## Proteins in detergent-soluble lysate of human Caco-2 colon cancer cells across a sucrose density gradient (rows 1–277 of 3880)

Caco-2 is a human colorectal adenocarcinoma line that can differentiate into enterocyte-like cells. These cells carried a non-targeting shRNA and served as the control for knockdown of ceramide synthases 4 and 5, enzymes that set sphingolipid chain length. The cells were lysed in Triton X-100, and the soluble material was separated on a sucrose density gradient to resolve membrane domains and protein complexes. Protein amounts from the gradient fractions were combined into a single ranking.

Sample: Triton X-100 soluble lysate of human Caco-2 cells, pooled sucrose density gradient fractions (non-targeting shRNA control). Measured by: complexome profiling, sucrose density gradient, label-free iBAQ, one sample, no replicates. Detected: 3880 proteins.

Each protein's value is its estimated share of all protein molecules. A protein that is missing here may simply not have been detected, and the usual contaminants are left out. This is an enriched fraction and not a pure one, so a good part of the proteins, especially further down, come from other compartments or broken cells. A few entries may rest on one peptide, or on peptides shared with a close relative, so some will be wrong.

| Gene name | Protein | Share (%) | Known location |
| --- | --- | --- | --- |
| HSPE1 | 10 kDa heat shock protein, mitochondrial | 6 | mitochondrion |
| UBB | Polyubiquitin-B | 4.8 |  |
| ACTB | Actin, cytoplasmic 1 | 4 | cytoplasm and cytoskeleton |
| PPIA | Peptidyl-prolyl cis-trans isomerase A | 3.6 | cytoplasm and secreted |
| KRT18 | Keratin, type I cytoskeletal 18 | 2.5 | nucleus and cytoplasm |
| EEF1A1 | Elongation factor 1-alpha 1 | 2.4 | cytoplasm and nucleus |
| TUBA1B | Tubulin alpha-1B chain | 1.5 | cytoplasm and cytoskeleton |
| TPI1 | Triosephosphate isomerase | 1.4 | cytoplasm |
| MIF | Macrophage migration inhibitory factor | 1.3 | secreted and cytoplasm |
| HSPD1 | 60 kDa heat shock protein, mitochondrial | 1.3 | mitochondrion |
| LDHB | L-lactate dehydrogenase B chain | 1.2 | cytoplasm and mitochondrion |
| GSTP1 | Glutathione S-transferase P | 0.97 | cytoplasm and mitochondrion |
| LGALS3 | Galectin-3 | 0.83 | cytoplasm and nucleus |
| TUBB4B | Tubulin beta-4B chain | 0.81 | cytoplasm and cytoskeleton |
| SUMO2 | Small ubiquitin-related modifier 2 | 0.75 | nucleus and pml body |
| HINT1 | Adenosine 5'-monophosphoramidase HINT1 | 0.73 | cytoplasm and nucleus |
| TXN | Thioredoxin | 0.71 | nucleus and cytoplasm |
| RAN | GTP-binding nuclear protein Ran | 0.71 | nucleus and cytoplasm |
| CD59 | CD59 glycoprotein | 0.69 |  |
| GAPDH | Glyceraldehyde-3-phosphate dehydrogenase | 0.68 | cytoplasm and cytosol |
| ENO1 | Alpha-enolase | 0.67 | cytoplasm and cell membrane |
| MDH2 | Malate dehydrogenase, mitochondrial | 0.66 | mitochondrion |
| NME1-NME2 | Nucleoside diphosphate kinase | 0.65 |  |
| EIF5A | Eukaryotic translation initiation factor 5A-1 | 0.63 | cytoplasm and nucleus |
| PFN1 | Profilin-1 | 0.63 | cytoplasm and cytoskeleton |
| HSP90AB1 | Heat shock protein HSP 90-beta | 0.63 | cytoplasm and melanosome |
| PDIA3 | Protein disulfide-isomerase A3 | 0.59 | endoplasmic reticulum and melanosome |
| HSPA8 | Heat shock cognate 71 kDa protein | 0.57 | cytoplasm and melanosome |
| SERPINH1 | Serpin H1 | 0.53 | endoplasmic reticulum |
| CLIC1 | Chloride intracellular channel protein 1 | 0.53 | nucleus and cytoplasm |
| TUFM | Elongation factor Tu, mitochondrial | 0.5 | mitochondrion |
| PDIA6 | Protein disulfide-isomerase A6 | 0.47 | endoplasmic reticulum and cell membrane |
| FKBP1A | Peptidyl-prolyl cis-trans isomerase FKBP1A | 0.47 | cytoplasm and cytosol |
| HNRNPK | Heterogeneous nuclear ribonucleoprotein K | 0.45 | cytoplasm and nucleus |
| PCBD1 | Pterin-4-alpha-carbinolamine dehydratase | 0.44 | cytoplasm and nucleus |
| PRDX1 | Peroxiredoxin-1 | 0.43 | cytoplasm and melanosome |
| SET | Protein SET | 0.41 | cytoplasm and cytosol |
| HSP90B1 | Endoplasmin | 0.4 | endoplasmic reticulum and sarcoplasmic reticulum lumen |
| SOD1 | Superoxide dismutase [Cu-Zn] | 0.4 | cytoplasm and nucleus |
| CALR | Calreticulin | 0.4 | endoplasmic reticulum and cytoplasm |
| HSPA5 | Endoplasmic reticulum chaperone BiP | 0.39 | endoplasmic reticulum and melanosome |
| ACOT13 | Acyl-coenzyme A thioesterase 13 | 0.39 | cytoplasm and cytosol |
| UBE2N | Ubiquitin-conjugating enzyme E2 N | 0.38 | nucleus and cytoplasm |
| HMGB1 | High mobility group protein B1 | 0.38 | nucleus and chromosome |
| PCBP1 | Poly(rC)-binding protein 1 | 0.37 | nucleus and cytoplasm |
| COTL1 | Coactosin-like protein | 0.37 | cytoplasm and cytoskeleton |
| TMEM123 | Porimin | 0.37 |  |
| SLIRP | SRA stem-loop-interacting RNA-binding protein, mitochondrial | 0.36 | mitochondrion and nucleus |
| CD9 | Tetraspanin | 0.34 |  |
| UBE2V1 | Ubiquitin-conjugating enzyme E2 variant 1 | 0.34 | nucleus |
| CFL1 | Cofilin-1 | 0.33 | nucleus and cytoplasm |
| LDHA | L-lactate dehydrogenase A chain | 0.32 | cytoplasm |
| PGK1 | Phosphoglycerate kinase 1 | 0.32 | cytoplasm and cytosol |
| PPIB | Peptidyl-prolyl cis-trans isomerase B | 0.32 | virion and endoplasmic reticulum |
| SUB1 | Activated RNA polymerase II transcriptional coactivator p15 | 0.32 | nucleus |
| SSBP1 | Single-stranded DNA-binding protein, mitochondrial | 0.32 | mitochondrion |
| CKB | Creatine kinase B-type | 0.31 | cytoplasm and cytosol |
| ATP1B1 | Sodium/potassium-transporting ATPase subunit beta-1 | 0.31 | cell membrane and apical cell membrane |
| SLC3A2 | 4F2 cell-surface antigen heavy chain | 0.31 |  |
| DDT | D-dopachrome decarboxylase | 0.31 | cytoplasm |
| HMGB2 | High mobility group protein B2 | 0.3 | nucleus and chromosome |
| YWHAQ | 14-3-3 protein theta | 0.29 | cytoplasm |
| ETFA | Electron transfer flavoprotein subunit alpha, mitochondrial | 0.29 | mitochondrion |
| NME1 | Nucleoside diphosphate kinase A | 0.28 | cytoplasm and nucleus |
| PEBP1 | Phosphatidylethanolamine-binding protein 1 | 0.28 | cytoplasm |
| ARF4 | ADP-ribosylation factor 4 | 0.27 | Golgi and membrane |
| ANP32A | Acidic leucine-rich nuclear phosphoprotein 32 family member A | 0.27 | nucleus and cytoplasm |
| ANXA2 | Annexin A2 | 0.26 | secreted and extracellular space |
| PRDX6 | Peroxiredoxin-6 | 0.26 | cytoplasm and lysosome |
| PKM | Pyruvate kinase PKM | 0.26 | cytoplasm and nucleus |
| ARHGDIA | Rho GDP-dissociation inhibitor 1 | 0.25 | cytoplasm |
| UFM1 | Ubiquitin-fold modifier 1 | 0.25 | nucleus and cytoplasm |
| DNAJC5 | DnaJ homolog subfamily C member 5 | 0.25 | cytoplasm and cytosol |
| HSPA9 | Stress-70 protein, mitochondrial | 0.25 | mitochondrion and nucleus |
| CYSTM1 | Cysteine-rich and transmembrane domain-containing protein 1 | 0.25 | membrane |
| UBE2D3 | Ubiquitin-conjugating enzyme E2 D3 | 0.24 | cell membrane and endosome membrane |
| AGR2 | Anterior gradient protein 2 homolog | 0.24 | secreted and endoplasmic reticulum |
| HNRNPF | Heterogeneous nuclear ribonucleoprotein F | 0.24 | nucleus and nucleoplasm |
| CRABP1 | Cellular retinoic acid-binding protein 1 | 0.24 | cytoplasm |
| PRDX5 | Peroxiredoxin-5, mitochondrial | 0.24 | mitochondrion and cytoplasm |
| M6PR | Cation-dependent mannose-6-phosphate receptor | 0.24 | lysosome |
| YWHAZ | 14-3-3 protein zeta/delta | 0.23 | cytoplasm and melanosome |
| RPL22 | Large ribosomal subunit protein eL22 | 0.23 | cytoplasm |
| VAMP3 | Vesicle-associated membrane protein 3 | 0.22 | early endosome membrane and recycling endosome membrane |
| RAC1 | Ras-related C3 botulinum toxin substrate 1 | 0.22 | cell membrane and melanosome |
| SCP2 | Sterol carrier protein 2 | 0.21 | peroxisome and cytoplasm |
| SLC2A3 | Solute carrier family 2, facilitated glucose transporter member 3 | 0.21 | cell membrane and perikaryon |
| ANP32B | Acidic leucine-rich nuclear phosphoprotein 32 family member B | 0.2 | nucleus and cytoplasm |
| NACA | Nascent polypeptide-associated complex subunit alpha | 0.2 |  |
| MAPRE1 | Microtubule-associated protein RP/EB family member 1 | 0.2 | cytoplasm and cytoskeleton |
| HDGF | Hepatoma-derived growth factor | 0.2 | nucleus and cytoplasm |
| TUBB | Tubulin beta chain | 0.2 |  |
| NUTF2 | Nuclear transport factor 2 | 0.19 | cytoplasm and cytosol |
| TFRC | Transferrin receptor protein 1 | 0.19 | cell membrane and melanosome |
| BSG | Basigin | 0.19 | melanosome and cell membrane |
| LGALS2 | Galectin-2 | 0.19 |  |
| ETFB | Electron transfer flavoprotein subunit beta | 0.19 | mitochondrion |
| GOT2 | Aspartate aminotransferase, mitochondrial | 0.18 | mitochondrion and cell membrane |
| HSP90AA1 | Heat shock protein HSP 90-alpha | 0.18 | nucleus and cytoplasm |
| BLVRB | Flavin reductase (NADPH) | 0.18 | cytoplasm |
| FKBP2 | Peptidyl-prolyl cis-trans isomerase FKBP2 | 0.18 | endoplasmic reticulum |
| EEF2 | Elongation factor 2 | 0.18 | cytoplasm and nucleus |
| PRSS8 | Prostasin | 0.18 | cell membrane and secreted |
| ALDOA | Fructose-bisphosphate aldolase A | 0.18 | cytoplasm and myofibril |
| TAGLN2 | Transgelin-2 | 0.17 |  |
| CSE1L | Exportin-2 | 0.17 | cytoplasm and nucleus |
| UTS2 | Urotensin-2 | 0.17 |  |
| ANXA3 | Annexin A3 | 0.17 |  |
| PLIN3 | Perilipin-3 | 0.17 | lipid droplet and endosome membrane |
| DPP4 | Dipeptidyl peptidase 4 | 0.17 | secreted and cell membrane |
| PHGDH | D-3-phosphoglycerate dehydrogenase | 0.16 |  |
| LAMP1 | Lysosome-associated membrane glycoprotein 1 | 0.16 | lysosome and endosome membrane |
| CDC42 | Cell division control protein 42 homolog | 0.16 | cell membrane and cytoplasm |
| EIF6 | Eukaryotic translation initiation factor 6 | 0.15 | cytoplasm and nucleus |
| S100A10 | Protein S100-A10 | 0.15 |  |
| AHNAK | Neuroblast differentiation-associated protein AHNAK | 0.15 | nucleus |
| ACAT1 | Acetyl-CoA acetyltransferase, mitochondrial | 0.15 | mitochondrion |
| PCBP2 | Poly(rC)-binding protein 2 | 0.15 | nucleus and cytoplasm |
| OAT | Ornithine aminotransferase, mitochondrial | 0.14 | mitochondrion |
| SYNGR2 | Synaptogyrin-2 | 0.14 | cytoplasmic vesicle membrane and cytoplasmic vesicle |
| LMAN2 | Vesicular integral-membrane protein VIP36 | 0.14 | endoplasmic reticulum and Golgi |
| P4HB | Protein disulfide-isomerase | 0.14 | endoplasmic reticulum and melanosome |
| DEFA3 | Neutrophil defensin 3 | 0.14 | secreted |
| PARK7 | Parkinson disease protein 7 | 0.14 | cell membrane and cytoplasm |
| MDH1 | Malate dehydrogenase, cytoplasmic | 0.14 | cytoplasm and cytosol |
| DDX39B | Spliceosome RNA helicase DDX39B | 0.14 | nucleus and cytoplasm |
| GLO1 | Lactoylglutathione lyase | 0.14 |  |
| CS | Citrate synthase | 0.14 |  |
| FOLR1 | Folate receptor alpha | 0.13 | cell membrane and apical cell membrane |
| FKBP3 | Peptidyl-prolyl cis-trans isomerase FKBP3 | 0.13 | nucleus |
| PTBP1 | Polypyrimidine tract-binding protein 1 | 0.13 |  |
| UBE2L3 | Ubiquitin-conjugating enzyme E2 L3 | 0.13 | nucleus and cytoplasm |
| SLC2A1 | Solute carrier family 2, facilitated glucose transporter member 1 | 0.13 | cell membrane and melanosome |
| RAB1B | Ras-related protein Rab-1B | 0.13 | cytoplasm and membrane |
| PGAM1 | Phosphoglycerate mutase 1 | 0.13 |  |
| FABP1 | Fatty acid-binding protein, liver | 0.13 | cytoplasm |
| RAB7A | Ras-related protein Rab-7a | 0.13 | cytoplasmic vesicle and phagosome membrane |
| CSTB | Cystatin-B | 0.12 | cytoplasm and nucleus |
| HYOU1 | Hypoxia up-regulated protein 1 | 0.12 | endoplasmic reticulum |
| RAP1B | Ras-related protein Rap-1b | 0.12 | cell membrane and cytoplasm |
| ATOX1 | Copper transport protein ATOX1 | 0.12 |  |
| CYCS | Cytochrome c | 0.12 |  |
| CTTN | Src substrate cortactin | 0.12 | cytoplasm and cytoskeleton |
| MYDGF | Myeloid-derived growth factor | 0.12 | secreted and endoplasmic reticulum |
| GANAB | Neutral alpha-glucosidase AB | 0.12 | endoplasmic reticulum and Golgi |
| KHSRP | Far upstream element-binding protein 2 | 0.12 | nucleus and cytoplasm |
| PLIN2 | Perilipin-2 | 0.12 | membrane and lipid droplet |
| S100A9 | Protein S100-A9 | 0.12 | secreted and cytoplasm |
| RANBP1 | Ran-specific GTPase-activating protein | 0.11 |  |
| TXNDC5 | Thioredoxin domain-containing protein 5 | 0.11 | endoplasmic reticulum |
| CHCHD2 | Coiled-coil-helix-coiled-coil-helix domain-containing protein 2 | 0.11 | nucleus and mitochondrion |
| ST13 | Hsc70-interacting protein | 0.11 | cytoplasm |
| PDLIM1 | PDZ and LIM domain protein 1 | 0.11 | cytoplasm and cytoskeleton |
| EIF4A1 | Eukaryotic initiation factor 4A-I | 0.11 | cytoplasm and perinuclear region |
| CTSD | Cathepsin D | 0.11 |  |
| RIDA | 2-iminobutanoate/2-iminopropanoate deaminase | 0.11 | cytoplasm and nucleus |
| TKT | Transketolase | 0.11 |  |
| ACP1 | Low molecular weight phosphotyrosine protein phosphatase | 0.11 | cytoplasm |
| PRDX3 | Thioredoxin-dependent peroxide reductase, mitochondrial | 0.11 | mitochondrion and cytoplasm |
| PODXL | Podocalyxin | 0.11 | apical cell membrane and cell projection |
| SOD2 | Superoxide dismutase [Mn], mitochondrial | 0.11 | mitochondrion |
| CACYBP | Calcyclin-binding protein | 0.11 | nucleus and cytoplasm |
| ATP1A1 | Sodium/potassium-transporting ATPase subunit alpha-1 | 0.11 | cell membrane and basolateral cell membrane |
| RHOA | Transforming protein RhoA | 0.11 | cell membrane and cytoplasm |
| MGMT | Methylated-DNA--protein-cysteine methyltransferase | 0.11 | nucleus |
| ARF1 | ADP-ribosylation factor 1 | 0.11 | Golgi and synapse |
| CHORDC1 | Cysteine and histidine-rich domain-containing protein 1 | 0.11 |  |
| CD55 | Complement decay-accelerating factor | 0.11 |  |
| VIL1 | Villin-1 | 0.1 | cytoplasm and cytoskeleton |
| EEF1G | Elongation factor 1-gamma | 0.1 |  |
| HSPA6 | Heat shock 70 kDa protein 6 | 0.1 |  |
| HNRNPA2B1 | Heterogeneous nuclear ribonucleoproteins A2/B1 | 0.1 | nucleus and nucleoplasm |
| SYPL1 | Synaptophysin-like protein 1 | 0.099 |  |
| RAD23B | UV excision repair protein RAD23 homolog B | 0.099 | nucleus and cytoplasm |
| EIF4H | Eukaryotic translation initiation factor 4H | 0.098 | cytoplasm and perinuclear region |
| SUCLG1 | Succinate--CoA ligase [ADP/GDP-forming] subunit alpha, mitochondrial | 0.098 | mitochondrion |
| YWHAB | 14-3-3 protein beta/alpha | 0.097 | cytoplasm and melanosome |
| GLRX | Glutaredoxin-1 | 0.097 | cytoplasm |
| CD63 | CD63 antigen | 0.097 |  |
| PDIA4 | Protein disulfide-isomerase A4 | 0.096 | endoplasmic reticulum and melanosome |
| PPA1 | Inorganic pyrophosphatase | 0.096 | cytoplasm |
| TRIM4 | E3 ubiquitin-protein ligase TRIM4 | 0.096 | cytoplasm |
| GNB1 | Guanine nucleotide-binding protein G(I)/G(S)/G(T) subunit beta-1 | 0.096 |  |
| SFPQ | Splicing factor, proline- and glutamine-rich | 0.096 | nucleus and cytoplasm |
| HINT2 | Adenosine 5'-monophosphoramidase HINT2 | 0.095 | mitochondrion |
| NEDD8-MDP1 | NEDD8-MDP1 readthrough | 0.095 |  |
| MTPN | Myotrophin | 0.094 | cytoplasm and nucleus |
| ACAA2 | 3-ketoacyl-CoA thiolase, mitochondrial | 0.093 | mitochondrion |
| BST2 | Bone marrow stromal antigen 2 | 0.093 | Golgi and cell membrane |
| VAT1 | Synaptic vesicle membrane protein VAT-1 homolog | 0.093 | cytoplasm and mitochondrion |
| CARHSP1 | Calcium-regulated heat-stable protein 1 | 0.092 | cytoplasm and p-body |
| IDH1 | Isocitrate dehydrogenase [NADP] cytoplasmic | 0.092 | cytoplasm and cytosol |
| PCNA | Proliferating cell nuclear antigen | 0.092 | nucleus |
| CD81 | Tetraspanin | 0.091 |  |
| MPST | 3-mercaptopyruvate sulfurtransferase | 0.09 | cytoplasm and mitochondrion |
| CYB5B | Cytochrome b5 type B | 0.09 | mitochondrion |
| TSPAN6 | Tetraspanin-6 | 0.086 | membrane |
| TPD52L2 | Tumor protein D54 | 0.086 |  |
| APRT | Adenine phosphoribosyltransferase | 0.086 | cytoplasm |
| CYB5R3 | NADH-cytochrome b5 reductase 3 | 0.085 | endoplasmic reticulum and mitochondrion |
| ECI1 | Enoyl-CoA delta isomerase 1, mitochondrial | 0.084 | mitochondrion |
| TRIM28 | Transcription intermediary factor 1-beta | 0.084 | nucleus |
| GDI2 | Rab GDP dissociation inhibitor beta | 0.084 | cytoplasm and membrane |
| PCK2 | Phosphoenolpyruvate carboxykinase [GTP], mitochondrial | 0.083 | mitochondrion |
| TMED9 | Transmembrane emp24 domain-containing protein 9 | 0.083 | endoplasmic reticulum and Golgi |
| NPC2 | NPC intracellular cholesterol transporter 2 | 0.081 | secreted and endoplasmic reticulum |
| STARD10 | START domain-containing protein 10 | 0.081 |  |
| PTGES3 | Prostaglandin E synthase 3 | 0.079 |  |
| CDK1 | Cyclin-dependent kinase 1 | 0.079 | nucleus and cytoplasm |
| KGD4 | Alpha-ketoglutarate dehydrogenase component 4 | 0.079 | mitochondrion |
| RAB6A | Ras-related protein Rab-6A | 0.079 | Golgi and cytoplasmic vesicle |
| CSRP1 | Cysteine and glycine-rich protein 1 | 0.078 | nucleus |
| HSPA1B | Heat shock 70 kDa protein 1B | 0.078 |  |
| TXNDC17 | Thioredoxin domain-containing protein 17 | 0.078 | cytoplasm |
| TRMT112 | Multifunctional methyltransferase subunit TRM112-like protein | 0.078 | nucleus and nucleoplasm |
| TAGLN | Transgelin | 0.077 | cytoplasm |
| PGD | 6-phosphogluconate dehydrogenase, decarboxylating | 0.077 | cytoplasm |
| HIKESHI | Protein Hikeshi | 0.076 | cytoplasm and cytosol |
| SAR1A | Small COPII coat GTPase SAR1A | 0.076 | endoplasmic reticulum and Golgi |
| TST | Thiosulfate sulfurtransferase | 0.075 | mitochondrion |
| PNPO | Pyridoxine-5'-phosphate oxidase | 0.075 |  |
| HSD17B12 | Very-long-chain 3-oxoacyl-CoA reductase | 0.074 | endoplasmic reticulum |
| NHERF1 | Na(+)/H(+) exchange regulatory cofactor NHE-RF1 | 0.074 | cytoplasm and apical cell membrane |
| S100A8 | Protein S100-A8 | 0.074 | secreted and cytoplasm |
| SLC35A4 | SLC35A4 upstream open reading frame protein | 0.073 | mitochondrion |
| ATP1B3 | Sodium/potassium-transporting ATPase subunit beta-3 | 0.073 | apical cell membrane and basolateral cell membrane |
| TSPAN13 | Tetraspanin-13 | 0.072 | membrane |
| ELOC | Elongin-C | 0.072 | nucleus |
| MARCKS | Myristoylated alanine-rich C-kinase substrate | 0.072 | cell membrane and cytoplasm |
| MYL6 | Myosin light polypeptide 6 | 0.072 |  |
| SERPINB1 | Leukocyte elastase inhibitor | 0.071 | secreted and cytoplasm |
| HNRNPD | Heterogeneous nuclear ribonucleoprotein D0 | 0.071 | nucleus and cytoplasm |
| HPDL | 4-hydroxyphenylpyruvate dioxygenase-like protein | 0.071 | mitochondrion |
| F11R | Junctional adhesion molecule A | 0.071 | cell junction and tight junction |
| CLINT1 | Clathrin interactor 1 | 0.07 | cytoplasm and perinuclear region |
| SH3BGRL2 | SH3 domain-binding glutamic acid-rich-like protein 2 | 0.07 | nucleus |
| PFKP | ATP-dependent 6-phosphofructokinase, platelet type | 0.069 | cytoplasm |
| RPS20 | Small ribosomal subunit protein uS10 | 0.068 | cytoplasm |
| HNRNPH1 | Heterogeneous nuclear ribonucleoprotein H | 0.068 |  |
| EEA1 | Early endosome antigen 1 | 0.068 | cytoplasm and early endosome membrane |
| LSM6 | U6 snRNA-associated Sm-like protein LSm6 | 0.067 | cytoplasm and nucleus |
| PCNP | PEST proteolytic signal-containing nuclear protein | 0.066 | nucleus |
| S100A11 | Protein S100-A11 | 0.066 | cytoplasm and nucleus |
| RPN1 | Dolichyl-diphosphooligosaccharide--protein glycosyltransferase subunit 1 | 0.066 | endoplasmic reticulum and melanosome |
| VAPA | Vesicle-associated membrane protein-associated protein A | 0.066 | endoplasmic reticulum and cell membrane |
| KPNB1 | Importin subunit beta-1 | 0.065 | cytoplasm and nucleus |
| FUS | RNA-binding protein FUS | 0.065 | nucleus |
| LAMTOR3 | Ragulator complex protein LAMTOR3 | 0.065 | late endosome membrane |
| SF1 | Splicing factor 1 | 0.065 | nucleus |
| EWSR1 | RNA-binding protein EWS | 0.065 |  |
| UGDH | UDP-glucose 6-dehydrogenase | 0.064 |  |
| ERO1A | ERO1-like protein alpha | 0.063 | endoplasmic reticulum and Golgi |
| FLNB | Filamin-B | 0.063 | cytoplasm and cell cortex |
| GCHFR | GTP cyclohydrolase 1 feedback regulatory protein | 0.063 | nucleus and cytoplasm |
| ATIC | Bifunctional purine biosynthesis protein ATIC | 0.063 | cytoplasm and cytosol |
| SCARB2 | Lysosome membrane protein 2 | 0.063 |  |
| ARFGAP1 | ADP-ribosylation factor GTPase-activating protein 1 | 0.063 | cytoplasm and Golgi |
| EZR | Ezrin | 0.063 |  |
| TALDO1 | Transaldolase | 0.063 |  |
| SUMO1 | Small ubiquitin-related modifier 1 | 0.062 |  |
| SCAMP2 | Secretory carrier-associated membrane protein 2 | 0.062 | Golgi and recycling endosome membrane |
| CNN2 | Calponin | 0.061 |  |
| PAFAH1B2 | Platelet-activating factor acetylhydrolase IB subunit alpha2 | 0.061 | cytoplasm |
| FABP5 | Fatty acid-binding protein 5 | 0.061 | cytoplasm and nucleus |
| NPM1 | Nucleophosmin | 0.061 | nucleus and nucleolus |
| TRAP1 | Heat shock protein 75 kDa, mitochondrial | 0.061 | mitochondrion |
| LYPLA1 | Acyl-protein thioesterase 1 | 0.06 | cytoplasm and cell membrane |
| SPR | Sepiapterin reductase | 0.06 | cytoplasm |
| RACK1 | Small ribosomal subunit protein RACK1 | 0.06 | cell membrane and cytoplasm |
| SSR4 | Translocon-associated protein subunit delta | 0.06 | endoplasmic reticulum |
| ERGIC1 | Endoplasmic reticulum-Golgi intermediate compartment protein 1 | 0.059 | endoplasmic reticulum and Golgi |
| ATL3 | Atlastin-3 | 0.059 | endoplasmic reticulum |
| YWHAE | 14-3-3 protein epsilon | 0.058 | nucleus and cytoplasm |
| PTTG1IP | Pituitary tumor-transforming gene 1 protein-interacting protein | 0.058 |  |
| YBX1 | Y-box-binding protein 1 | 0.058 | cytoplasm and nucleus |
| DDOST | Dolichyl-diphosphooligosaccharide--protein glycosyltransferase 48 kDa subunit | 0.058 |  |
| UCHL1 | Ubiquitin carboxyl-terminal hydrolase isozyme L1 | 0.057 | cytoplasm and endoplasmic reticulum |

Abundant proteins lead the list, including the mitochondrial co-chaperonin HSPE1, ubiquitin, cyclophilin A, actin and glycolytic enzymes. Epithelial character shows in keratin 18, galectin-3 and the intestinal transcription factor HNF4A. The ranking reflects the gradient fractions that were measured, so it may not match a whole-cell proteome exactly.